## Glycine max GLYMA_19G228800 (GTP-binding protein SAR1A)

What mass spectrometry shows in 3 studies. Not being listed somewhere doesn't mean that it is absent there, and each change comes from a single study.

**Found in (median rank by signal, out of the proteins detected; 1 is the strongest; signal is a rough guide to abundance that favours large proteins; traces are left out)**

- alternative protein food; no. 460 of 4300 (1 study)
- leaf; no. 750 of 7200 (1 study)
- root; no. 1100 of 5500 (1 study)